SLC25A3 Solute carrier family 25 member 3, Bos taurus

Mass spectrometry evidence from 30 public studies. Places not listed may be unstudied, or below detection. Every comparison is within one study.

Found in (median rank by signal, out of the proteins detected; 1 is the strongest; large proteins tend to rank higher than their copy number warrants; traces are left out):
* myoblasts [no. 64 of 4800 (1 study)]
* kidney [no. 120 of 5200 (1 study)]
* cumulus cells [no. 100 of 2100 (1 study)]
* MDBK cells (Bos taurus with Caprine alphaherpesvirus 1) [no. 200 of 3100 (1 study)]
* granulosa cells [no. 230 of 4100 (1 study)]
* MDBK cells [no. 220 of 3100 (1 study)]
* milk somatic cells [no. 170 of 1500 (1 study)]
* cerebral cortex [no. 180 of 1200 (1 study)]
* arcuate nucleus [no. 410 of 4300 (1 study)]
* peripheral blood lymphocytes [no. 280 of 1900 (1 study)]
* longissimus thoracis muscle [no. 170 of 600 (1 study)]
* corpus luteum [no. 280 of 1700 (1 study)]
* anterior pituitary [no. 430 of 3800 (1 study)]
* rumen epithelium [no. 430 of 3000 (1 study)]
* sperm [no. 450 of 1700 (3 studies, 120 to 470)]
* endometrial epithelial cells [no. 450 of 1700 (1 study)]
* blastocyst [no. 520 of 2200 (2 studies, 120 to 920)]
* skeletal muscle [no. 290 of 580 (2 studies, 120 to 470)]
* oocytes [no. 330 of 560 (1 study)]
* testis [no. 1400 of 4400 (1 study)]
* 8-12 cell embryo [no. 1000 of 1600 (1 study)]
* embryo [no. 1100 of 1700 (1 study)]
* 4-6 cell embryo [no. 1100 of 1600 (1 study)]

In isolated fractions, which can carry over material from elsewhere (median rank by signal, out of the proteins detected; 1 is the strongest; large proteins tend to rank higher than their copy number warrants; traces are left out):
* heart, mitochondria [no. 36 of 3500 (1 study)]
* retinal rod outer segment discs, membranes [no. 26 of 380 (1 study)]
* rod outer segments, membranes [no. 78 of 2900 (1 study)]
* liver, membranes [no. 260 of 1000 (1 study)]
* lens cortex, insoluble fraction [no. 360 of 1200 (1 study)]
* oviduct, decellularized extracellular matrix [no. 650 of 2500 (1 study)]

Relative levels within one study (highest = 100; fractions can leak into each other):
* oviduct decellularized extracellular matrix 100, endometrium decellularized extracellular matrix 60, ovarian cortex decellularized extracellular matrix 45, ovarian medulla decellularized extracellular matrix 40

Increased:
* pregnancy month 1-2 vs estrous cycle day 8-12, in corpus luteum of German Fleckvieh dairy cows: 1.9-fold (n=8)
* conventional differentiation medium vs undifferentiated myoblasts in myoblast medium, in primary bovine myoblast lines derived from skeletal muscle and expanded in culture: 1.7-fold (n=2)

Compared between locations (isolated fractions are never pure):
* endometrium vs oviduct, in Bos taurus decellularized extracellular matrix: 1.7-fold lower (n=10)